== Homo sapiens TXNDC16 (Thioredoxin domain-containing protein 16) ==

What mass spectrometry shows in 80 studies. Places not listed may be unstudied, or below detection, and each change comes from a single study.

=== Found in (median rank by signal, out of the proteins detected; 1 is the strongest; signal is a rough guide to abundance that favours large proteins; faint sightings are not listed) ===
seminal plasma [no. 440 of 780 (1 study)]
semen [no. 710 of 1300 (2 studies, 510 to 910)]
D283 Med cells [no. 3500 of 9600 (1 study)]
VCaP cells [no. 3100 of 6300 (2 studies, 3000 to 3100)]
NCI-H660 cells [no. 4000 of 9500 (1 study)]
BE(2)-C cells [no. 3600 of 7400 (1 study)]
Flp-In 293 cells [no. 3800 of 7700 (1 study)]
sperm [no. 3700 of 6800 (2 studies, 3100 to 4200)]
NB1 cells [no. 4200 of 8300 (2 studies, 3200 to 5200)]
Merkel cell carcinoma xenograft tumor (Homo sapiens with Mus musculus) [no. 4800 of 11000 (1 study)]
HEK293 Flp-In cells [no. 4300 of 8400 (1 study)]
prostate cancer cells [no. 4700 of 9600 (1 study)]
iPSC-derived astrocytes [no. 3500 of 5200 (1 study)]
GSC456 glioblastoma stem cells [no. 4000 of 7000 (1 study)]
Flp-In T-REx 293 cells [no. 4500 of 8300 (1 study)]
HEK293T cells [no. 4200 of 7100 (7 studies, 1700 to 6300)]
HEK293 cells [no. 4700 of 8700 (7 studies, 4000 to 6400)]
T-REx-293 cells [no. 4800 of 8900 (1 study)]
blastocyst [no. 3900 of 5800 (1 study)]
22Rv1 cells [no. 4300 of 6600 (2 studies, 4000 to 4500)]
LNCaP AI cells [no. 4400 of 6700 (1 study)]
293T cells [no. 4700 of 7600 (1 study)]
293T cells (Homo sapiens with Severe acute respiratory syndrome coronavirus 2) [no. 4800 of 7600 (1 study)]
BT-20 cells [no. 5000 of 8100 (1 study)]
iPSC-derived neural cells [no. 5200 of 8300 (1 study)]
MIA PaCa-2 cells [no. 5400 of 8600 (1 study)]
COR-L24 cells [no. 5400 of 8500 (1 study)]
melanoma [no. 5000 of 7300 (1 study)]
induced pluripotent stem cells [no. 5400 of 8500 (2 studies, 5100 to 5700)]
Huh7 cells [no. 5100 of 7600 (1 study)]
Huh7 cells (Homo sapiens with Severe acute respiratory syndrome coronavirus 2) [no. 5200 of 7600 (1 study)]
medulloblastoma [no. 5500 of 8200 (1 study)]
valve interstitial cells [no. 5300 of 7600 (1 study)]
medulloblastoma tumor [no. 5500 of 8300 (1 study)]
NALM-6 cells [no. 5500 of 8100 (1 study)]
LNCaP cells [no. 6000 of 8800 (1 study)]
MDA-MB-468 cells [no. 6800 of 11000 (1 study)]
embryoid bodies [no. 6600 of 9500 (1 study)]
iPSC-derived cardiomyocytes [no. 7400 of 11000 (1 study)]

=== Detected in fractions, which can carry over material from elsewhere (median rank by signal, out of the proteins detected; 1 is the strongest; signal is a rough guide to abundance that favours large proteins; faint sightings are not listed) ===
HEK293T cells, REEP5-positive ER membrane vesicles [no. 900 of 3700 (1 study)]

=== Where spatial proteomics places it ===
nucleus (UniProt gives secreted and endoplasmic reticulum) [NCI-H1975 cells]
endoplasmic reticulum lumen [HEK293 cells]
endoplasmic reticulum [HEK293 cells]

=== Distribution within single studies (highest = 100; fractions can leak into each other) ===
NALM-16 cells 100, 697 cells 98, NALM-6 cells 72, MHH-CALL-2 cells 68, down to TALL-104 cells 25
fractions of HEK293T cells: REEP5-positive ER membrane vesicles 100, microsomes 18, whole 9

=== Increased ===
22Rv1 prostate cancer cells vs benign RWPE-1 cells, both in MEM — human 22Rv1 prostate cancer cells vs human RWPE-1 benign prostate epithelial cells — 2.5× (n=3)
IFN-beta deltaS13 10x vs mock — human A549 lung epithelial cells carrying an ISG15-promoter Renilla reporter (AIR cells) — quantified only in dS13 IFNb 10x (n=3)
HSL siRNA knockdown vs control GFP siRNA — conditioned medium of human adipocytes differentiated in culture from adipose-derived stem cells — 1.7× (n=8)
term vs second trimester gestation — extracellular vesicles isolated from human amniotic fluid — 2.4× (n=6)
microsatellite stable colorectal cancer vs healthy colon — newly synthesized secreted proteins in culture medium of patient-derived colon organoids — 5.8× (n=3)
day 2 vs day 0 of neuronal differentiation — H9 human embryonic stem cells differentiating into induced neurons by NGN2 induction — 1.6× (n=2)
day 6 vs day 0 of neuronal differentiation — H9 human embryonic stem cells differentiating into induced neurons by NGN2 induction — 1.4× (n=2)
day 10 vs day 0 of neuronal differentiation — H9 human embryonic stem cells differentiating into induced neurons by NGN2 induction — 1.5× (n=2)
day 12 vs day 0 of neuronal differentiation — H9 human embryonic stem cells differentiating into induced neurons by NGN2 induction — 1.5× (n=2)
day 14 of neuronal induction vs undifferentiated iPSCs — human iPSC-derived cells carrying doxycycline-inducible NGN2, cultured feeder-free — 1.8× (n=3)
iPSC 201B7 vs parental dermal fibroblasts — human induced pluripotent stem cells 201B7 vs human dermal fibroblasts HDF1388 in culture — 3.1× (n=3)
day 9 of differentiation vs day 0 iPSCs — human Ff-I01 iPSCs differentiated into hepatocyte-like cells in 2D culture — 1.8× (n=3)
LNCaP prostate cancer cells vs benign RWPE-1 cells, both in MEM — human LNCaP prostate cancer cells vs human RWPE-1 benign prostate epithelial cells — 4.5× (n=3)
10 nM R1881 vs ethanol vehicle — human LNCaP cells grown in charcoal-stripped serum medium — 2× (n=3)
day 15 of differentiation vs day 0, wild type — human LUHMES cells differentiated towards neurons in culture — 2× (n=3)
large cell neuroendocrine carcinoma vs adenocarcinoma — early-stage non-small cell lung cancer tumours — 2.4× (n=10)
25% cell-free amniotic fluid vs none, both with TGFb — human LX2 hepatic stellate cells — 1.8× (n=3)
long-term estrogen-deprived (LTED) vs parental, both serum-starved and unstimulated — human MCF7 breast cancer cells — 1.7× (n=3)
long-term estrogen-deprived (LTED) cells in their own estrogen-free medium vs parental cells in normal medium — human MCF7 breast cancer cells — 1.8× (n=3)
tamoxifen-resistant (TAMR) cells with 4-hydroxytamoxifen vs parental cells in normal medium — human MCF7 breast cancer cells — 1.6× (n=3)
long-term estrogen deprivation vs parental regular medium — human MCF7 breast cancer cells — 2.5× (n=3)
DOT1L inhibitor plus EZH2 inhibitor vs DMSO — human OCI-Ly8 diffuse large B cell lymphoma cells — 1.6× (n=4)
RMC-7977 (168 h) vs DMSO — human PANC-1 pancreatic cancer cells — quantified only in RASi 168 h (n=3)
PC3 prostate cancer cells vs benign RWPE-1 cells, both in MEM — human PC3 prostate cancer cells vs human RWPE-1 benign prostate epithelial cells — 2.4× (n=3)
STAU1 knockdown vs control — human RD embryonal rhabdomyosarcoma cells — 1.9× (n=3)
10 µM TBBPS vs DMSO (4 days) — in vitro differentiated human SGBS adipocytes — 1.6× (n=4)
DOT1L inhibitor plus EZH2 inhibitor vs DMSO — human SU-DHL-6 diffuse large B cell lymphoma cells — 1.6× (n=4)
2% DMSO vs N2B27 medium without DMSO — human naive pluripotent stem cells differentiated in 2D culture toward trophectoderm — 1.6×

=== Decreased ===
LPS (24 h) vs untreated — differentiated polarized monolayers of human ARPE-19 cells — 1.5× (n=3)
7 days storage vs immediate processing, citrate tube — large extracellular vesicles isolated from blood plasma of healthy adults — quantified only in Citrate 0 d (n=3)
ATP5F1B knockout vs wild type — human HEK293 cells — 2.7× (n=3)
hypoxia (1% O2, 1 week) vs normoxia (21% O2) — human HEK293 wild-type cells — 2.4× (n=3)
chronic heat stress 39 °C for 1 day vs 37 °C, Hsp90α knockout — human HEK293T cells — 2.5× (n=3)
chronic heat stress 39 °C for 1 day vs 37 °C, Hsp90β knockout — human HEK293T cells — 2.4× (n=3)
diclofenac vs DMSO vehicle — human HepG2 hepatoma cells — 1.9× (n=3)
replicative senescent vs proliferative — total lysate of human IMR90 lung fibroblasts — 1.7× (n=4)
replicative senescent vs proliferative cells — human IMR90 lung fibroblasts — 1.5× (n=4)
day 17 of differentiation vs day 0 — human induced pluripotent stem cells differentiated into keratinocytes in culture — 1.6× (n=5)
day 10 of neuronal differentiation vs undifferentiated iPSCs — human KOLF2.1J iPSCs differentiated into neurons in culture — 1.9× (n=5)
day 21 of differentiation vs day 0 iPSCs — human Ff-I01 iPSCs differentiated into hepatocyte-like cells in 2D culture — 2.5× (n=3)
10 µM TCBPA vs DMSO (4 days) — in vitro differentiated human SGBS adipocytes — 2× (n=4)
10 µM TCBPA vs DMSO (8 days) — in vitro differentiated human SGBS adipocytes — 5.1× (n=4)
hypoxia vs normoxia, both at pH 6.4 — human SW1222 colorectal cancer cells — 2.1× (n=3)
acidic pH 6.4 vs pH 7.4, both in hypoxia — human SW1222 colorectal cancer cells — 2.2× (n=3)

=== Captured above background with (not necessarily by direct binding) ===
nanoparticle set A enrichment vs no nanoparticles — human cerebrospinal fluid peptides in the flow-through of mixed-mode anion exchange glycopeptide enrichment — quantified only in Nanoparticle A (n=2)
nanoparticle set B enrichment vs no nanoparticles — human cerebrospinal fluid peptides in the flow-through of mixed-mode anion exchange glycopeptide enrichment — quantified only in Nanoparticle B (n=2)
EMC1-myc (Bpa variants) pull-down vs empty vector control — anti-myc pull-downs from human HEK293T cells — 3.9× (n=4)

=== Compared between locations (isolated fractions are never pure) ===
microsomes vs cell lysate — human HEK293T cells expressing cleavable epitope-tagged REEP5 — 1.9× higher (n=3)